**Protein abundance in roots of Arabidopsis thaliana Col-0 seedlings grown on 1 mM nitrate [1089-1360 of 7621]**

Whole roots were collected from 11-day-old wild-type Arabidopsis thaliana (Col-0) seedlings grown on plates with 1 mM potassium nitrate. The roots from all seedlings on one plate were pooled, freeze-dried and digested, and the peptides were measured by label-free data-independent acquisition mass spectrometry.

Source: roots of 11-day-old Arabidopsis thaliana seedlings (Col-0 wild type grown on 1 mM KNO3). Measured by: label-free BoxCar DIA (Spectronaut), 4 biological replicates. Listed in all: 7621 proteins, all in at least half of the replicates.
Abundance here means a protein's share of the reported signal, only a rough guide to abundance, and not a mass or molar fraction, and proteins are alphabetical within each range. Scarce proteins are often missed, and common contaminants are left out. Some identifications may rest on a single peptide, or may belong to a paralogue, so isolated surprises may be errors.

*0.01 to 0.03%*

| Symbol | Description |
| --- | --- |
| 2MMP | Metalloendoproteinase 2-MMP |
| 5FCL | 5-formyltetrahydrofolate cyclo-ligase, mitochondrial |
| AARE | Acylamino-acid-releasing enzyme |
| ABCB11 | ABC transporter B family member 11 |
| ABCC2 | ABC transporter C family member 2 |
| ABCE2 | ABC transporter E family member 2 |
| ABCG35 | ABC transporter G family member 35 |
| ABCI21 | ABC transporter I family member 21 |
| ACCT1 | Acetyl-CoA acetyltransferase 1 |
| AGO1 | Protein argonaute 1 |
| AGT2 | Alanine--glyoxylate aminotransferase 2 homolog 1, mitochondrial |
| AGT3 | Alanine--glyoxylate aminotransferase 2 homolog 2, mitochondrial |
| AHASS1 | Acetolactate synthase small subunit 1, chloroplastic |
| AIP1-2 | Actin-interacting protein 1-2 |
| ALG11 | GDP-Man:Man(3)GlcNAc(2)-PP-Dol alpha-1,2-mannosyltransferase |
| ALS | Acetolactate synthase, chloroplastic |
| AMPD | AMP deaminase |
| AMT1-3 | Ammonium transporter 1 member 3 |
| ANNAT7 | Annexin D7 |
| APP1 | Aminopeptidase P1 |
| ARA1 | L-arabinokinase |
| ARD2 | Acireductone dioxygenase 2 |
| At1g04340 | HR-like lesion-inducing protein-like protein |
| At1g12230 | Aldolase superfamily protein |
| At1g14650 | Probable splicing factor 3A subunit 1 |
| At1g18270 | ketose-bisphosphate aldolase class-II family protein |
| At1g21400 | 2-oxoisovalerate dehydrogenase subunit alpha 1, mitochondrial |
| At1g22280 | Probable protein phosphatase 2C 9 |
| At1g28680 | HXXXD-type acyl-transferase family protein |
| At1g29025 | Calcium-binding EF-hand family protein |
| At1g30720 | Berberine bridge enzyme-like 10 |
| At1g33230 | TMPIT-like protein |
| At1g36280 | L-Aspartase-like family protein |
| At1g44820 | Peptidase M20/M25/M40 family protein |
| AT1G45201 | triacylglycerol lipase-like 1 |
| At1g47710 | Serpin-ZX |
| At1g54220 | Dihydrolipoyllysine-residue acetyltransferase component 3 of pyruvate dehydrogenase complex, mitochondrial |
| At1g60070 | AP-1 complex subunit gamma-2 |
| At1g60730 | Probable aldo-keto reductase 5 |
| At1g68650 | GDT1-like protein 5 |
| At1g77530 | O-methyltransferase family protein |
| At2g03510 | SPFH/Band 7/PHB domain-containing membrane-associated protein family |
| At2g07360 | SH3 domain-containing protein |
| AT2G18740 | Small nuclear ribonucleoprotein family protein |
| At2g21270 | ubiquitin fusion degradation 1 |
| At2g21590 | Probable glucose-1-phosphate adenylyltransferase large subunit, chloroplastic |
| At2g21620 | Adenine nucleotide alpha hydrolases-like superfamily protein |
| At2g24040 | UPF0057 membrane protein At2g24040 |
| At2g24420 | DNA repair ATPase-like protein |
| At2g25310 | ER membrane protein complex subunit-like protein (DUF2012) |
| At2g25430 | Putative clathrin assembly protein At2g25430 |
| AT2G30200 | EMBRYO DEFECTIVE 3147 |
| At2g40290 | Eukaryotic translation initiation factor 2 subunit alpha homolog |
| At2g42730 | F-box/LRR-repeat protein At2g42730 |
| At2g43610 | Endochitinase At2g43610 |
| At2g44050 | 6,7-dimethyl-8-ribityllumazine synthase, chloroplastic |
| At3g02200 | Proteasome component (PCI) domain protein |
| At3g02770 | Putative 4-hydroxy-4-methyl-2-oxoglutarate aldolase 1 |
| At3g04830 | Protein prenylyltransferase superfamily protein |
| At3g10840 | alpha/beta-Hydrolases superfamily protein |
| At3g13160 | Small ribosomal subunit protein mS79 (rPPR3b) |
| At3g14920 | Peptide-N4-(N-acetyl-beta-glucosaminyl)asparagine amidase A protein |
| At3g18860 | transducin family protein / WD-40 repeat family protein |
| At3g23600 | alpha/beta-Hydrolases superfamily protein |
| At3g26450 | Polyketide cyclase/dehydrase and lipid transport superfamily protein |
| At3g26460 | Polyketide cyclase/dehydrase and lipid transport superfamily protein |
| At3g47590 | alpha/beta-Hydrolases superfamily protein |
| At3g61260 | Uncharacterized protein At3g61260 |
| At4g00090 | Transducin/WD40 repeat-like superfamily protein |
| At4g00670 | Remorin family protein |
| At4g09750 | NAD(P)-binding Rossmann-fold superfamily protein |
| At4g12510 | Bifunctional inhibitor/lipid-transfer protein/seed storage 2S albumin superfamily protein |
| At4g17260 | Lactate/malate dehydrogenase family protein |
| At4g17650 | Polyketide cyclase / dehydrase and lipid transport protein |
| At4g18030 | Probable methyltransferase PMT14 |
| At4g23620 | Ribosomal protein L25/Gln-tRNA synthetase%2C anti-codon-binding domain-containing protein |
| At4g24330 | At4g24330 |
| At4g26870 | Aspartate--tRNA ligase 1, cytoplasmic |
| At4g29680 | Alkaline-phosphatase-like family protein |
| At4g37700 | Uncharacterized protein |
| At4g38760 | nucleoporin (DUF3414) |
| At5g01010 | retinal-binding protein |
| At5g04420 | Galactose oxidase/kelch repeat superfamily protein |
| At5g06660 | transmembrane/coiled-coil protein (Protein of unknown function DUF106%2C transmembrane) |
| At5g07830 | Heparanase-like protein 1 |
| At5g11420 | BIIDXI-like protein At5g11420 |
| At5g11900 | Translation initiation factor SUI1 family protein |
| At5g13030 | selenoprotein O |
| At5g14590 | Isocitrate dehydrogenase [NADP], chloroplastic/mitochondrial |
| At5g15640 | Mitochondrial substrate carrier family protein |
| At5g19860 | transmembrane protein%2C putative (Protein of unknown function%2C DUF538) |
| At5g27430 | Signal peptidase complex subunit 3B |
| At5g28840 | GDP-mannose 3,5-epimerase |
| AT5G38530 | tryptophan synthase beta type 2 |
| AT5G40510 | Sucrase/ferredoxin-like family protein |
| At5g42770 | Maf-like protein |
| AT5G44020 | HAD superfamily%2C subfamily IIIB acid phosphatase |
| At5g45510 | Probable disease resistance protein At5g45510 |
| At5g54750 | Transport protein particle (TRAPP) component |
| AT5G60160 | Zn-dependent exopeptidases superfamily protein |
| At5g64250 | Aldolase-type TIM barrel family protein |
| AtMg01030 | Uncharacterized mitochondrial protein AtMg01030 |
| ATR2 | NADPH--cytochrome P450 reductase 2 |
| BAG7 | BAG family molecular chaperone regulator 7 |
| BASS1 | Probable sodium/metabolite cotransporter BASS1, chloroplastic |
| BFRUCT4 | Acid beta-fructofuranosidase 4, vacuolar |
| BGAL9 | Beta-galactosidase 9 |
| BIG3 | Brefeldin A-inhibited guanine nucleotide-exchange protein 3 |
| CAC3 | Acetyl-coenzyme A carboxylase carboxyl transferase subunit alpha, chloroplastic |
| CAD1 | Probable cinnamyl alcohol dehydrogenase 1 |
| CAS | Exportin-2 |
| CATHB2 | Cathepsin B-like protease 2 |
| CCD1 | Carotenoid 9,10(9',10')-cleavage dioxygenase 1 |
| CDC48A | Cell division control protein 48 homolog A |
| CDS1 | Phosphatidate cytidylyltransferase 1 |
| CHI3 | Probable chalcone--flavanone isomerase 3 |
| CHR11 | ISWI chromatin-remodeling complex ATPase CHR11 |
| CLC-C | Chloride channel protein CLC-c |
| CLO | 110 kDa U5 small nuclear ribonucleoprotein component CLO |
| COG2 | Conserved oligomeric Golgi complex subunit 2 |
| COX1 | Cytochrome c oxidase subunit 1 |
| CPSF160 | Cleavage and polyadenylation specificity factor subunit 1 |
| CRD1 | Magnesium-protoporphyrin IX monomethyl ester [oxidative] cyclase, chloroplastic |
| CSLD3 | Cellulose synthase-like protein D3 |
| CYN | Cyanate hydratase |
| CYP708A2 | Cytochrome P450 708A2 |
| CYP716A2 | Cytochrome P450 716A2 |
| CYSC1 | Bifunctional L-3-cyanoalanine synthase/cysteine synthase C1, mitochondrial |
| CYTB5-D | Cytochrome B5 isoform D |
| CYTC-1 | Cytochrome c-1 |
| DGK3 | Diacylglycerol kinase 3 |
| DIR21 | Dirigent protein 21 |
| DPE2 | 4-alpha-glucanotransferase DPE2 |
| DRP1E | Phragmoplastin DRP1E |
| DRP2B | Dynamin-2B |
| DRP3A | Dynamin-related protein 3A |
| ECR | Very-long-chain enoyl-CoA reductase |
| ECR1 | NEDD8-activating enzyme E1 catalytic subunit |
| EMB3003 | Dihydrolipoyllysine-residue acetyltransferase component 5 of pyruvate dehydrogenase complex, chloroplastic |
| ENODL2 | Early nodulin-like protein 2 |
| EXPA17 | Putative expansin-A17 |
| FER | Receptor-like protein kinase FERONIA |
| FH6 | Formin-like protein 6 |
| FKBP15-2 | Peptidyl-prolyl cis-trans isomerase FKBP15-2 |
| FPS2 | Farnesyl pyrophosphate synthase 2 |
| FRO5 | Ferric reduction oxidase 5 |
| G6PD2 | Glucose-6-phosphate 1-dehydrogenase 2, chloroplastic |
| GAL1 | Galactokinase |
| GAUT9 | Probable galacturonosyltransferase 9 |
| GB210 | Nuclear pore complex protein GP210 |
| GDCST | Aminomethyltransferase, mitochondrial |
| GET3A | ATPase GET3A |
| GLN1-3 | Glutamine synthetase cytosolic isozyme 1-3 |
| GLX2-2 | Hydroxyacylglutathione hydrolase cytoplasmic |
| GN | ARF guanine-nucleotide exchange factor GNOM |
| GSTF6 | Glutathione S-transferase F6 |
| GSTU1 | Glutathione S-transferase U1 |
| GSTU7 | Glutathione S-transferase U7 |
| GSTZ1 | Glutathione S-transferase Z1 |
| HHT1 | Omega-hydroxypalmitate O-feruloyl transferase |
| HSP90-5 | Heat shock protein 90-5, chloroplastic |
| ILA | Protein ILITYHIA |
| JAL33 | Jacalin-related lectin 33 |
| KAT3 | Potassium channel KAT3 |
| KCR1 | Very-long-chain 3-oxoacyl-CoA reductase 1 |
| KDSB | 3-deoxy-manno-octulosonate cytidylyltransferase, mitochondrial |
| KLCR3 | Protein KINESIN LIGHT CHAIN-RELATED 3 |
| KTI5 | Kunitz trypsin inhibitor 5 |
| LACS8 | Long chain acyl-CoA synthetase 8 |
| LPD2 | Dihydrolipoyl dehydrogenase 2, mitochondrial |
| LTA3 | Dihydrolipoyllysine-residue acetyltransferase component 1 of pyruvate dehydrogenase complex, mitochondrial |
| LTPG11 | Non-specific lipid transfer protein GPI-anchored 11 |
| LYM1 | LysM domain-containing GPI-anchored protein 1 |
| MLP43 | MLP-like protein 43 |
| MO2 | Monooxygenase 2 |
| MORF8 | Multiple organellar RNA editing factor 8, chloroplastic/mitochondrial |
| MSRA1 | Peptide methionine sulfoxide reductase A1 |
| NAA15 | N-terminal acetyltransferase A complex auxiliary subunit NAA15 |
| NADP-ME2 | NADP-dependent malic enzyme 2 |
| NCL | Sodium/calcium exchanger NCL |
| NPF2.5 | Protein NRT1/ PTR FAMILY 2.5 |
| NPF2.9 | Protein NRT1/ PTR FAMILY 2.9 |
| NRPB2 | DNA-directed RNA polymerase II subunit 2 |
| NSP3 | Thiohydroximate-O-sulfate sulfur/sulfate-lyase (nitrile-forming) NSP3 |
| NTR2 | Thioredoxin reductase 2 |
| NUDT1 | Nudix hydrolase 1 |
| OASA1 | Cysteine synthase 1 |
| OFUT15 | O-fucosyltransferase 15 |
| OMT1 | Flavone 3'-O-methyltransferase 1 |
| OPT4 | Oligopeptide transporter 4 |
| OPT7 | Oligopeptide transporter 7 |
| PAB1 | Proteasome subunit alpha type-2-A |
| PAE7 | Pectin acetylesterase 7 |
| PAP2 | Probable plastid-lipid-associated protein 2, chloroplastic |
| PAP26 | Bifunctional purple acid phosphatase 26 |
| PAP3 | Probable plastid-lipid-associated protein 3, chloroplastic |
| PDIL2-1 | Protein disulfide-isomerase like 2-1 |
| PDIL2-3 | Protein disulfide-isomerase 2-3 |
| PELPK1 | Protein PELPK1 |
| PER16 | Peroxidase 16 |
| PER32 | Peroxidase 32 |
| PFD2 | Prefoldin subunit 2 |
| PGD2 | 6-phosphogluconate dehydrogenase, decarboxylating 2 |
| PGL3 | 6-phosphogluconolactonase 3, chloroplastic |
| PHB4 | Prohibitin-4, mitochondrial |
| PMP22 | Peroxisomal membrane protein PMP22 |
| PNM1 | Small ribosomal subunit protein mL104 (rPPR9) |
| PPC4-2 | Probable protein phosphatase 2C 21 |
| PREP1 | Presequence protease 1, chloroplastic/mitochondrial |
| PSL5 | Probable glucan 1,3-alpha-glucosidase |
| PURA1 | Transcription factor Pur-alpha 1 |
| PYD1 | Dihydropyrimidine dehydrogenase (NADP(+)), chloroplastic |
| PYR1 | Abscisic acid receptor PYR1 |
| QPT | Nicotinate-nucleotide pyrophosphorylase [carboxylating], chloroplastic |
| RABA4A | Ras-related protein RABA4a |
| RABD1 | Ras-related protein RABD1 |
| RABE1C | Ras-related protein RABE1c |
| RCE1 | NEDD8-conjugating enzyme Ubc12 |
| RDL5 | Probable cysteine protease RDL5 |
| RER2 | Protein RETICULATA-RELATED 2, chloroplastic |
| RFS6 | Probable galactinol--sucrose galactosyltransferase 6 |
| RPL21A | Large ribosomal subunit protein eL21z/eL21y |
| RPL27AB | Large ribosomal subunit protein uL15y |
| RPL35C | Large ribosomal subunit protein uL29x |
| RPL36C | Large ribosomal subunit protein eL36x |
| RPS10A | Small ribosomal subunit protein eS10z |
| RPS17A | Small ribosomal subunit protein eS17z |
| RPS20B | Small ribosomal subunit protein uS10y |
| RPS29A | Small ribosomal subunit protein uS14z/uS14y/uS14x |
| RRP41L | Exosome complex component RRP41-like |
| SCD1 | DENN domain and WD repeat-containing protein SCD1 |
| SCL33 | Serine/arginine-rich SC35-like splicing factor SCL33 |
| SCP2 | Sterol carrier protein 2 |
| SCPL26 | Serine carboxypeptidase-like 26 |
| SCPL27 | Serine carboxypeptidase-like 27 |
| SDH6 | Succinate dehydrogenase subunit 6, mitochondrial |
| SDR1 | (+)-neomenthol dehydrogenase |
| SNF4 | Sucrose nonfermenting 4-like protein |
| SOT16 | Cytosolic sulfotransferase 16 |
| SPHK2 | Sphingosine kinase 2 |
| SPY | Probable UDP-N-acetylglucosamine--peptide N-acetylglucosaminyltransferase SPINDLY |
| SRF8 | Protein STRUBBELIG-RECEPTOR FAMILY 8 |
| SRK2A | Serine/threonine-protein kinase SRK2A |
| SRP19 | Signal recognition particle 19 kDa protein |
| SSU2 | 3-isopropylmalate dehydratase small subunit 2 |
| STT3B | Dolichyl-diphosphooligosaccharide--protein glycosyltransferase subunit STT3B |
| SUR1 | S-alkyl-thiohydroximate lyase SUR1 |
| SUS4 | Sucrose synthase 4 |
| SUS6 | Sucrose synthase 6 |
| SYNC2 | Asparagine--tRNA ligase, cytoplasmic 2 |
| SYP52 | Syntaxin-52 |
| TEB | Protein TEEBE |
| THRRS | Threonine--tRNA ligase, mitochondrial 1 |
| TIF3E1 | Eukaryotic translation initiation factor 3 subunit E |
| TIL | Temperature-induced lipocalin-1 |
| TIM9 | Mitochondrial import inner membrane translocase subunit TIM9 |
| TOM20-3 | Mitochondrial import receptor subunit TOM20-3 |
| TOM40-1 | Mitochondrial import receptor subunit TOM40-1 |
| TPR3 | Topless-related protein 3 |
| TSN2 | Ribonuclease TUDOR 2 |
| UBP12 | Ubiquitin C-terminal hydrolase 12 |
| UBP4 | Ubiquitin carboxyl-terminal hydrolase 4 |
| UGD4 | UDP-glucose 6-dehydrogenase 4 |
| UGT74D1 | UDP-glycosyltransferase 74D1 |
| URE | Urease |
| VCL1 | Protein VACUOLELESS1 |
| VHA-c''2 | V-type proton ATPase subunit c''2 |
| VLN3 | Villin-3 |
| VPS41 | Vacuolar protein sorting-associated protein 41 homolog |
| VRN1 | B3 domain-containing transcription factor VRN1 |
| XRN3 | 5'-3' exoribonuclease 3 |
| XTH20 | Xyloglucan endotransglucosylase/hydrolase protein 20 |